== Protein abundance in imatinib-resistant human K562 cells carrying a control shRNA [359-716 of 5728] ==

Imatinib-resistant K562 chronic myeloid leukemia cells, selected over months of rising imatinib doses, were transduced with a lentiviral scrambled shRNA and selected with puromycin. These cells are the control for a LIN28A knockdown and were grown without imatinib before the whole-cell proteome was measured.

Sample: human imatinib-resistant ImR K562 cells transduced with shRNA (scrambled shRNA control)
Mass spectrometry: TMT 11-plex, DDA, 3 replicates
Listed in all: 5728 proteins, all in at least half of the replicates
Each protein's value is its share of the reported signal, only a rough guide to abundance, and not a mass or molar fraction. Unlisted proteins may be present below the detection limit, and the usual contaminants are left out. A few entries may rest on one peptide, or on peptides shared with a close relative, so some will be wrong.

359. 26S proteasome regulatory subunit 8 (PSMC5)	490 ppm
360. Dolichyl-diphosphooligosaccharide--protein glycosyltransferase subunit 1 (RPN1)	490 ppm
361. Vesicle-associated membrane protein-associated protein A (VAPA)	490 ppm
362. Large ribosomal subunit protein uL18 (RPL5)	490 ppm
363. Proteasome subunit beta type-3 (PSMB3)	490 ppm
364. Proteasome subunit alpha type-5 (PSMA5)	490 ppm
365. Nucleosome assembly protein 1-like 1 (NAP1L1)	490 ppm
366. Ubiquitin carboxyl-terminal hydrolase 14 (USP14)	480 ppm
367. DNA replication licensing factor MCM7 (MCM7)	480 ppm
368. Exportin-1 (XPO1)	470 ppm
369. Ubiquitin-like FUBI-ribosomal protein eS30 fusion protein (FAU)	470 ppm
370. Polyadenylate-binding protein 4 (PABPC4)	470 ppm
371. U1 small nuclear ribonucleoprotein 70 kDa (SNRNP70)	470 ppm
372. NAD(P)H-hydrate epimerase (NAXE)	470 ppm
373. Heat shock protein 75 kDa, mitochondrial (TRAP1)	470 ppm
374. Asparagine--tRNA ligase, cytoplasmic (NARS1)	470 ppm
375. Heterogeneous nuclear ribonucleoprotein A/B (HNRNPAB)	460 ppm
376. Acidic leucine-rich nuclear phosphoprotein 32 family member A (ANP32A)	460 ppm
377. Ras-related protein Rab-11A (RAB11A)	460 ppm
378. Ubiquitin-conjugating enzyme E2 variant 1 (UBE2V1)	460 ppm
379. Serine/arginine-rich splicing factor 7 (SRSF7)	460 ppm
380. Porphobilinogen deaminase (HMBS)	460 ppm
381. Pyrroline-5-carboxylate reductase 2 (PYCR2)	460 ppm
382. ATPase inhibitor, mitochondrial (ATP5IF1)	450 ppm
383. Ras-related protein Rab-14 (RAB14)	450 ppm
384. Aconitate hydratase, mitochondrial (ACO2)	450 ppm
385. Filamin-A (FLNA)	450 ppm
386. DNA replication licensing factor MCM4 (MCM4)	450 ppm
387. 26S proteasome regulatory subunit 6A (PSMC3)	450 ppm
388. Pre-mRNA-processing-splicing factor 8 (PRPF8)	450 ppm
389. Myosin-9 (MYH9)	450 ppm
390. Importin-5 (IPO5)	450 ppm
391. ATP-citrate synthase (ACLY)	450 ppm
392. Aspartate aminotransferase, cytoplasmic (GOT1)	450 ppm
393. Eukaryotic translation initiation factor 3 subunit C-like protein (EIF3CL)	450 ppm
394. 26S proteasome non-ATPase regulatory subunit 11 (PSMD11)	440 ppm
395. Tryptophan--tRNA ligase, cytoplasmic (WARS1)	440 ppm
396. Programmed cell death protein 5 (PDCD5)	440 ppm
397. ATP synthase peripheral stalk subunit OSCP, mitochondrial (ATP5PO)	440 ppm
398. Protein arginine N-methyltransferase 1 (PRMT1)	440 ppm
399. Crk-like protein (CRKL)	440 ppm
400. Cold-inducible RNA-binding protein (CIRBP)	440 ppm
401. THO complex subunit 4 (ALYREF)	440 ppm
402. Cytochrome c oxidase subunit 5A, mitochondrial (COX5A)	440 ppm
403. Heterogeneous nuclear ribonucleoprotein A3 (HNRNPA3)	440 ppm
404. Ras-related protein Rab-7a (RAB7A)	440 ppm
405. Hsc70-interacting protein (ST13)	440 ppm
406. Proteasome subunit alpha type-3 (PSMA3)	440 ppm
407. ATP synthase peripheral stalk subunit b, mitochondrial (ATP5PB)	440 ppm
408. Small ribosomal subunit protein uS10 (RPS20)	430 ppm
409. U1 small nuclear ribonucleoprotein A (SNRPA)	430 ppm
410. Aspartate--tRNA ligase, cytoplasmic (DARS1)	430 ppm
411. Dynein light chain 1, cytoplasmic (DYNLL1)	430 ppm
412. Large ribosomal subunit protein eL20 (RPL18A)	430 ppm
413. 26S proteasome regulatory subunit 7 (PSMC2)	430 ppm
414. Activated RNA polymerase II transcriptional coactivator p15 (SUB1)	430 ppm
415. WD repeat-containing protein 3 (WDR3)	430 ppm
416. High mobility group protein B2 (HMGB2)	430 ppm
417. Protein DEK (DEK)	420 ppm
418. Phenylalanine--tRNA ligase beta subunit (FARSB)	420 ppm
419. DNA replication licensing factor MCM6 (MCM6)	420 ppm
420. Hepatoma-derived growth factor (HDGF)	420 ppm
421. Dihydrolipoyllysine-residue succinyltransferase component of 2-oxoglutarate dehydrogenase complex, mitochondrial (DLST)	420 ppm
422. Serine/threonine-protein phosphatase 2A 65 kDa regulatory subunit A alpha isoform (PPP2R1A)	420 ppm
423. Long-chain-fatty-acid--CoA ligase 4 (ACSL4)	420 ppm
424. Serpin H1 (SERPINH1)	410 ppm
425. 26S proteasome non-ATPase regulatory subunit 1 (PSMD1)	410 ppm
426. Adenine phosphoribosyltransferase (APRT)	410 ppm
427. SUMO-activating enzyme subunit 1 (SAE1)	410 ppm
428. Proteasome activator complex subunit 3 (PSME3)	410 ppm
429. Small ribosomal subunit protein eS26 (RPS26)	410 ppm
430. RuvB-like 2 (RUVBL2)	410 ppm
431. Activator of 90 kDa heat shock protein ATPase homolog 1 (AHSA1)	410 ppm
432. Vacuolar protein sorting-associated protein 35 (VPS35)	410 ppm
433. DNA topoisomerase 2-alpha (TOP2A)	410 ppm
434. Annexin A5 (ANXA5)	410 ppm
435. Matrin-3 (MATR3)	400 ppm
436. N-alpha-acetyltransferase 15, NatA auxiliary subunit (NAA15)	400 ppm
437. Apoptotic chromatin condensation inducer in the nucleus (ACIN1)	400 ppm
438. 3-hydroxyacyl-CoA dehydrogenase type-2 (HSD17B10)	400 ppm
439. ATP-binding cassette sub-family E member 1 (ABCE1)	400 ppm
440. 26S proteasome non-ATPase regulatory subunit 4 (PSMD4)	400 ppm
441. Cystatin-B (CSTB)	400 ppm
442. Calpain-1 catalytic subunit (CAPN1)	400 ppm
443. Dynein axonemal assembly factor 10 (DNAAF10)	400 ppm
444. WD repeat-containing protein 1 (WDR1)	400 ppm
445. Purine nucleoside phosphorylase (PNP)	390 ppm
446. Ubiquitin carboxyl-terminal hydrolase isozyme L5 (UCHL5)	390 ppm
447. Cytochrome c oxidase subunit 5B, mitochondrial (COX5B)	390 ppm
448. eIF5-mimic protein 2 (BZW1)	390 ppm
449. Heterogeneous nuclear ribonucleoprotein R (HNRNPR)	390 ppm
450. Small ubiquitin-related modifier 3 (SUMO3)	390 ppm
451. ATP-dependent RNA helicase DHX15 (DHX15)	390 ppm
452. KH domain-containing, RNA-binding, signal transduction-associated protein 1 (KHDRBS1)	390 ppm
453. Phosphoserine aminotransferase (PSAT1)	390 ppm
454. Hypoxia up-regulated protein 1 (HYOU1)	390 ppm
455. Enoyl-CoA delta isomerase 2 (ECI2)	390 ppm
456. 26S proteasome regulatory subunit 4 (PSMC1)	390 ppm
457. RNA-binding protein Raly (RALY)	390 ppm
458. Ubiquitin-conjugating enzyme E2 N (UBE2N)	380 ppm
459. Thioredoxin domain-containing protein 5 (TXNDC5)	380 ppm
460. Aldo-keto reductase family 1 member C3 (AKR1C3)	380 ppm
461. General transcription factor 3C polypeptide 1 (GTF3C1)	380 ppm
462. Nuclear ubiquitous casein and cyclin-dependent kinase substrate 1 (NUCKS1)	380 ppm
463. Scaffold attachment factor B1 (SAFB)	380 ppm
464. ATPase family AAA domain-containing protein 3A (ATAD3A)	380 ppm
465. Melanoma-associated antigen B2 (MAGEB2)	380 ppm
466. Histone H1.3 (H1-3)	380 ppm
467. eIF5-mimic protein 1 (BZW2)	380 ppm
468. Large ribosomal subunit protein eL24 (RPL24)	380 ppm
469. CAAX prenyl protease 1 homolog (ZMPSTE24)	380 ppm
470. Large ribosomal subunit protein eL30 (RPL30)	370 ppm
471. Eukaryotic translation initiation factor 3 subunit I (EIF3I)	370 ppm
472. Deoxyuridine 5'-triphosphate nucleotidohydrolase, mitochondrial (DUT)	370 ppm
473. Origin recognition complex subunit 2 (ORC2)	370 ppm
474. Serine/threonine-protein phosphatase PGAM5, mitochondrial (PGAM5)	370 ppm
475. N-alpha-acetyltransferase 10 (NAA10)	370 ppm
476. Lamina-associated polypeptide 2, isoform alpha (TMPO)	370 ppm
477. Trifunctional enzyme subunit alpha, mitochondrial (HADHA)	370 ppm
478. Thioredoxin-dependent peroxide reductase, mitochondrial (PRDX3)	360 ppm
479. Serine/threonine-protein phosphatase PP1-alpha catalytic subunit (PPP1CA)	360 ppm
480. Amino acid transporter heavy chain SLC3A2 (SLC3A2)	360 ppm
481. Eukaryotic translation initiation factor 3 subunit E (EIF3E)	360 ppm
482. Catalase (CAT)	360 ppm
483. Endoplasmic reticulum resident protein 29 (ERP29)	360 ppm
484. ATP-dependent RNA helicase DDX1 (DDX1)	360 ppm
485. DnaJ homolog subfamily C member 8 (DNAJC8)	360 ppm
486. 26S proteasome non-ATPase regulatory subunit 5 (PSMD5)	360 ppm
487. Putative RNA-binding protein Luc7-like 2 (LUC7L2)	360 ppm
488. V-type proton ATPase catalytic subunit A (ATP6V1A)	360 ppm
489. Ubiquitin-associated domain-containing protein 1 (UBAC1)	360 ppm
490. 26S proteasome regulatory subunit 10B (PSMC6)	360 ppm
491. RNA-binding protein 8A (RBM8A)	360 ppm
492. Eukaryotic translation initiation factor 5 (EIF5)	350 ppm
493. Cullin-associated NEDD8-dissociated protein 1 (CAND1)	350 ppm
494. DnaJ homolog subfamily C member 9 (DNAJC9)	350 ppm
495. Glutathione reductase, mitochondrial (GSR)	350 ppm
496. Eukaryotic translation initiation factor 3 subunit B (EIF3B)	350 ppm
497. Poly(U)-binding-splicing factor PUF60 (PUF60)	350 ppm
498. Electron transfer flavoprotein subunit beta (ETFB)	350 ppm
499. Small acidic protein (SMAP)	350 ppm
500. Serine-threonine kinase receptor-associated protein (STRAP)	350 ppm
501. Mitochondrial carrier homolog 2 (MTCH2)	350 ppm
502. Eukaryotic translation initiation factor 4H (EIF4H)	350 ppm
503. Ubiquitin thioesterase OTUB1 (OTUB1)	340 ppm
504. Proteasome subunit alpha type-7 (PSMA7)	340 ppm
505. Splicing factor 3B subunit 2 (SF3B2)	340 ppm
506. Dolichyl-diphosphooligosaccharide--protein glycosyltransferase subunit 2 (RPN2)	340 ppm
507. Splicing factor 1 (SF1)	340 ppm
508. DnaJ homolog subfamily B member 1 (DNAJB1)	340 ppm
509. Myosin-10 (MYH10)	340 ppm
510. Proteasome subunit beta type-5 (PSMB5)	340 ppm
511. Hydroxymethylglutaryl-CoA synthase, cytoplasmic (HMGCS1)	340 ppm
512. Protein arginine N-methyltransferase 5 (PRMT5)	340 ppm
513. FACT complex subunit SPT16 (SUPT16H)	340 ppm
514. Leukocyte elastase inhibitor (SERPINB1)	340 ppm
515. Isoleucine--tRNA ligase, cytoplasmic (IARS1)	340 ppm
516. Oxygen-dependent coproporphyrinogen-III oxidase, mitochondrial (CPOX)	340 ppm
517. Actin-related protein 2/3 complex subunit 4 (ARPC4)	340 ppm
518. Protein RCC2 (RCC2)	340 ppm
519. Myosin light polypeptide 6 (MYL6)	340 ppm
520. 26S proteasome non-ATPase regulatory subunit 14 (PSMD14)	340 ppm
521. Probable ATP-dependent RNA helicase DDX17 (DDX17)	330 ppm
522. Nucleolar protein 56 (NOP56)	330 ppm
523. Endoplasmic reticulum resident protein 44 (ERP44)	330 ppm
524. Obg-like ATPase 1 (OLA1)	330 ppm
525. DNA replication licensing factor MCM5 (MCM5)	330 ppm
526. Cytoplasmic dynein 1 heavy chain 1 (DYNC1H1)	330 ppm
527. Neutral amino acid transporter B(0) (SLC1A5)	330 ppm
528. Splicing factor 3B subunit 1 (SF3B1)	330 ppm
529. S-phase kinase-associated protein 1 (SKP1)	330 ppm
530. tRNA (guanine(6)-N(2))-methyltransferase THUMP3 (THUMPD3)	330 ppm
531. 26S proteasome regulatory subunit 6B (PSMC4)	330 ppm
532. 26S proteasome non-ATPase regulatory subunit 8 (PSMD8)	330 ppm
533. Casein kinase II subunit beta (CSNK2B)	330 ppm
534. Glucose-6-phosphate 1-dehydrogenase (G6PD)	330 ppm
535. Tubulin beta-4B chain (TUBB4B)	330 ppm
536. FACT complex subunit SSRP1 (SSRP1)	330 ppm
537. RNA-binding protein 39 (RBM39)	330 ppm
538. U2 snRNP-associated SURP motif-containing protein (U2SURP)	330 ppm
539. Ribulose-phosphate 3-epimerase (RPE)	330 ppm
540. Probable ATP-dependent RNA helicase DDX46 (DDX46)	330 ppm
541. Gamma-aminobutyric acid receptor-associated protein-like 2 (GABARAPL2)	330 ppm
542. Ras-related protein Rab-5C (RAB5C)	320 ppm
543. Eukaryotic translation initiation factor 3 subunit F (EIF3F)	320 ppm
544. Eukaryotic translation elongation factor 1 epsilon-1 (EEF1E1)	320 ppm
545. 116 kDa U5 small nuclear ribonucleoprotein component (EFTUD2)	320 ppm
546. Bleomycin hydrolase (BLMH)	320 ppm
547. SUMO-conjugating enzyme UBC9 (UBE2I)	320 ppm
548. GTP-binding protein 4 (GTPBP4)	320 ppm
549. Cell growth-regulating nucleolar protein (LYAR)	320 ppm
550. Eukaryotic translation initiation factor 3 subunit D (EIF3D)	320 ppm
551. 14-3-3 protein gamma (YWHAG)	320 ppm
552. Sodium/potassium-transporting ATPase subunit beta-3 (ATP1B3)	320 ppm
553. Superoxide dismutase [Mn], mitochondrial (SOD2)	320 ppm
554. Protein disulfide-isomerase A4 (PDIA4)	320 ppm
555. Apoptosis inhibitor 5 (API5)	320 ppm
556. Cleavage and polyadenylation specificity factor subunit 1 (CPSF1)	320 ppm
557. Large ribosomal subunit protein eL43 (RPL37A)	320 ppm
558. RNA-binding protein 12 (RBM12)	320 ppm
559. Cystathionine beta-synthase (CBS)	320 ppm
560. Histone lysine demethylase PHF8 (PHF8)	320 ppm
561. Eukaryotic translation initiation factor 2 subunit 2 (EIF2S2)	320 ppm
562. NEDD8-conjugating enzyme Ubc12 (UBE2M)	310 ppm
563. Protein LZIC (LZIC)	310 ppm
564. Serine/arginine-rich splicing factor 4 (SRSF4)	310 ppm
565. Ribonucleoside-diphosphate reductase large subunit (RRM1)	310 ppm
566. Elongin-B (ELOB)	310 ppm
567. Cytochrome c oxidase subunit 4 isoform 1, mitochondrial (COX4I1)	310 ppm
568. Sorting nexin-3 (SNX3)	310 ppm
569. Transferrin receptor protein 2 (TFR2)	310 ppm
570. Mitotic checkpoint protein BUB3 (BUB3)	310 ppm
571. Melanoma-associated antigen C1 (MAGEC1)	310 ppm
572. Medium-chain specific acyl-CoA dehydrogenase, mitochondrial (ACADM)	310 ppm
573. Microtubule-associated protein 4 (MAP4)	310 ppm
574. Small nuclear ribonucleoprotein Sm D1 (SNRPD1)	310 ppm
575. Adenylosuccinate synthetase isozyme 2 (ADSS2)	310 ppm
576. Zyxin (ZYX)	310 ppm
577. Tropomyosin alpha-3 chain (TPM3)	310 ppm
578. Eukaryotic translation initiation factor 3 subunit L (EIF3L)	300 ppm
579. Serpin B6 (SERPINB6)	300 ppm
580. Succinate dehydrogenase [ubiquinone] flavoprotein subunit, mitochondrial (SDHA)	300 ppm
581. SRA stem-loop-interacting RNA-binding protein, mitochondrial (SLIRP)	300 ppm
582. Eukaryotic translation initiation factor 4 gamma 2 (EIF4G2)	300 ppm
583. Eukaryotic translation initiation factor 3 subunit J (EIF3J)	300 ppm
584. 26S proteasome non-ATPase regulatory subunit 3 (PSMD3)	300 ppm
585. RNA-binding protein 14 (RBM14)	300 ppm
586. Adenylate kinase 2, mitochondrial (AK2)	300 ppm
587. Cytosol aminopeptidase (LAP3)	300 ppm
588. Spermidine synthase (SRM)	300 ppm
589. Nuclear pore complex protein Nup93 (NUP93)	300 ppm
590. AP-2 complex subunit beta (AP2B1)	300 ppm
591. DnaJ homolog subfamily A member 2 (DNAJA2)	300 ppm
592. Ubiquitin-like modifier-activating enzyme 6 (UBA6)	300 ppm
593. Serpin B9 (SERPINB9)	300 ppm
594. Splicing factor U2AF 35 kDa subunit (U2AF1)	300 ppm
595. tRNA (guanine-N(7)-)-methyltransferase non-catalytic subunit WDR4 (WDR4)	290 ppm
596. tRNA methyltransferase 10 homolog C (TRMT10C)	290 ppm
597. 6-phosphofructo-2-kinase/fructose-2,6-bisphosphatase 2 (PFKFB2)	290 ppm
598. Cell cycle and apoptosis regulator protein 2 (CCAR2)	290 ppm
599. RNA-binding protein FXR1 (FXR1)	290 ppm
600. Small nuclear ribonucleoprotein Sm D3 (SNRPD3)	290 ppm
601. Cold shock domain-containing protein E1 (CSDE1)	290 ppm
602. 55 kDa erythrocyte membrane protein (MPP1)	290 ppm
603. Acyl-protein thioesterase 1 (LYPLA1)	290 ppm
604. Tyrosine-protein kinase CSK (CSK)	290 ppm
605. S-adenosylmethionine synthase isoform type-2 (MAT2A)	290 ppm
606. RNA transcription, translation and transport factor protein (RTRAF)	290 ppm
607. 26S proteasome non-ATPase regulatory subunit 6 (PSMD6)	290 ppm
608. Protein mago nashi homolog (MAGOH)	280 ppm
609. Endothelial differentiation-related factor 1 (EDF1)	280 ppm
610. rRNA 2'-O-methyltransferase fibrillarin (FBL)	280 ppm
611. Adenosine 5'-monophosphoramidase HINT1 (HINT1)	280 ppm
612. Ferritin light chain (FTL)	280 ppm
613. Importin-7 (IPO7)	280 ppm
614. Vacuolar protein sorting-associated protein 4A (VPS4A)	280 ppm
615. SUMO-activating enzyme subunit 2 (UBA2)	280 ppm
616. AP-2 complex subunit alpha-1 (AP2A1)	280 ppm
617. Exportin-5 (XPO5)	280 ppm
618. Filamin-C (FLNC)	280 ppm
619. Probable rRNA-processing protein EBP2 (EBNA1BP2)	280 ppm
620. Cytochrome b-c1 complex subunit 2, mitochondrial (UQCRC2)	280 ppm
621. Vacuolar protein sorting-associated protein 29 (VPS29)	280 ppm
622. Leucine--tRNA ligase, cytoplasmic (LARS1)	280 ppm
623. YLP motif-containing protein 1 (YLPM1)	280 ppm
624. Bcl-2-associated transcription factor 1 (BCLAF1)	280 ppm
625. Elongin-C (ELOC)	280 ppm
626. U6 snRNA-associated Sm-like protein LSm3 (LSM3)	280 ppm
627. Exosome RNA helicase MTR4 (MTREX)	280 ppm
628. Barrier-to-autointegration factor (BANF1)	280 ppm
629. Transmembrane emp24 domain-containing protein 10 (TMED10)	270 ppm
630. Reticulon-3 (RTN3)	270 ppm
631. MOB kinase activator 1B (MOB1B)	270 ppm
632. Proteasome subunit beta type-1 (PSMB1)	270 ppm
633. Eukaryotic translation initiation factor 3 subunit G (EIF3G)	270 ppm
634. CDGSH iron-sulfur domain-containing protein 2 (CISD2)	270 ppm
635. NHP2-like protein 1 (SNU13)	270 ppm
636. Quinone oxidoreductase (CRYZ)	270 ppm
637. Ribosome maturation protein SBDS (SBDS)	270 ppm
638. mRNA turnover protein 4 homolog (MRTO4)	270 ppm
639. RNA-binding protein 25 (RBM25)	270 ppm
640. Ras-related protein Rab-27A (RAB27A)	270 ppm
641. Cytochrome c1, heme protein, mitochondrial (CYC1)	270 ppm
642. Acetyl-CoA acetyltransferase, mitochondrial (ACAT1)	270 ppm
643. Myb-binding protein 1A (MYBBP1A)	270 ppm
644. Caspase-9 (CASP9)	260 ppm
645. Vesicular integral-membrane protein VIP36 (LMAN2)	260 ppm
646. Coatomer subunit beta (COPB1)	260 ppm
647. Serine/arginine-rich splicing factor 6 (SRSF6)	260 ppm
648. Ran GTPase-activating protein 1 (RANGAP1)	260 ppm
649. DNA replication licensing factor MCM2 (MCM2)	260 ppm
650. U5 small nuclear ribonucleoprotein 200 kDa helicase (SNRNP200)	260 ppm
651. Delta(14)-sterol reductase LBR (LBR)	260 ppm
652. Galectin-1 (LGALS1)	260 ppm
653. L-aminoadipate-semialdehyde dehydrogenase-phosphopantetheinyl transferase (AASDHPPT)	260 ppm
654. PHD finger-like domain-containing protein 5A (PHF5A)	260 ppm
655. 28S rRNA (cytosine(4447)-C(5))-methyltransferase (NOP2)	260 ppm
656. Eukaryotic peptide chain release factor GTP-binding subunit ERF3A (GSPT1)	260 ppm
657. Coatomer subunit alpha (COPA)	260 ppm
658. ELAV-like protein 1 (ELAVL1)	260 ppm
659. Phenylalanine--tRNA ligase alpha subunit (FARSA)	260 ppm
660. Protein SGT1 homolog (SUGT1)	250 ppm
661. H/ACA ribonucleoprotein complex subunit DKC1 (DKC1)	250 ppm
662. U6 snRNA-associated Sm-like protein LSm8 (LSM8)	250 ppm
663. GrpE protein homolog 1, mitochondrial (GRPEL1)	250 ppm
664. Treacle protein (TCOF1)	250 ppm
665. Eukaryotic translation initiation factor 3 subunit H (EIF3H)	250 ppm
666. RNA cytidine acetyltransferase (NAT10)	250 ppm
667. Succinyl-CoA:3-ketoacid coenzyme A transferase 1, mitochondrial (OXCT1)	250 ppm
668. Large ribosomal subunit protein eL38 (RPL38)	250 ppm
669. Heterogeneous nuclear ribonucleoprotein F (HNRNPF)	250 ppm
670. Probable ATP-dependent RNA helicase DDX6 (DDX6)	250 ppm
671. Peroxiredoxin-4 (PRDX4)	250 ppm
672. Mitochondrial-processing peptidase subunit alpha (PMPCA)	250 ppm
673. Cytochrome b-c1 complex subunit 1, mitochondrial (UQCRC1)	250 ppm
674. Nicotinamide phosphoribosyltransferase (NAMPT)	250 ppm
675. Translation initiation factor eIF2B subunit alpha (EIF2B1)	250 ppm
676. Hypoxanthine-guanine phosphoribosyltransferase (HPRT1)	250 ppm
677. Glutathione synthetase (GSS)	240 ppm
678. Proteasome subunit beta type-6 (PSMB6)	240 ppm
679. Histidine--tRNA ligase, cytoplasmic (HARS1)	240 ppm
680. Erlin-2 (ERLIN2)	240 ppm
681. Serine/threonine-protein kinase 26 (STK26)	240 ppm
682. NADH-cytochrome b5 reductase 3 (CYB5R3)	240 ppm
683. Serine/threonine-protein kinase VRK1 (VRK1)	240 ppm
684. Aminoacyl tRNA synthase complex-interacting multifunctional protein 1 (AIMP1)	240 ppm
685. Prefoldin subunit 3 (VBP1)	240 ppm
686. N-acetylneuraminate-9-phosphate synthase (NANS)	240 ppm
687. GATD3B	240 ppm
688. Cleavage and polyadenylation specificity factor subunit 5 (NUDT21)	240 ppm
689. Ubiquitin-protein ligase E3C (UBE3C)	240 ppm
690. Heterogeneous nuclear ribonucleoprotein A0 (HNRNPA0)	240 ppm
691. Replication factor C subunit 4 (RFC4)	240 ppm
692. Thymocyte nuclear protein 1 (THYN1)	240 ppm
693. BUB3-interacting and GLEBS motif-containing protein ZNF207 (ZNF207)	240 ppm
694. Translin (TSN)	240 ppm
695. Eukaryotic translation initiation factor 3 subunit A (EIF3A)	230 ppm
696. Aspartate--tRNA ligase, mitochondrial (DARS2)	230 ppm
697. RNA polymerase-associated protein RTF1 homolog (RTF1)	230 ppm
698. Histone deacetylase complex subunit SAP18 (SAP18)	230 ppm
699. WD40 repeat-containing protein SMU1 (SMU1)	230 ppm
700. Perilipin-3 (PLIN3)	230 ppm
701. Extended synaptotagmin-2 (ESYT2)	230 ppm
702. Heat shock protein 105 kDa (HSPH1)	230 ppm
703. Dolichyl-diphosphooligosaccharide--protein glycosyltransferase subunit STT3A (STT3A)	230 ppm
704. ATP-dependent RNA helicase DHX30 (DHX30)	230 ppm
705. Tumor protein D54 (TPD52L2)	230 ppm
706. Lon protease homolog, mitochondrial (LONP1)	230 ppm
707. Extended synaptotagmin-1 (ESYT1)	230 ppm
708. Calcium-binding protein 39 (CAB39)	230 ppm
709. Ribose-phosphate pyrophosphokinase 2 (PRPS2)	230 ppm
710. BolA-like protein 2 (BOLA2)	230 ppm
711. Large ribosomal subunit protein eL36 (RPL36)	230 ppm
712. Double-stranded RNA-binding protein Staufen homolog 2 (STAU2)	230 ppm
713. Glutathione S-transferase 3, mitochondrial (MGST3)	230 ppm
714. Heterogeneous nuclear ribonucleoprotein U-like protein 2 (HNRNPUL2)	230 ppm
715. Stromal cell-derived factor 2-like protein 1 (SDF2L1)	230 ppm
716. Farnesyl pyrophosphate synthase (FDPS)	230 ppm